Title: MFGE8 – Milk fat globule EGF and factor V/VIII domain containing, Felis catus

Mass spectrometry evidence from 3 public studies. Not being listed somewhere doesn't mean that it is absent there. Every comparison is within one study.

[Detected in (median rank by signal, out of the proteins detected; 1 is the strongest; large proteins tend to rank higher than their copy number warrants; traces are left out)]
renal medulla	rank 410 of 2400 (1 study)
renal cortex	rank 630 of 2600 (1 study)
connective tissue	rank 660 of 1800 (1 study)
oocytes	rank 880 of 3200 (1 study)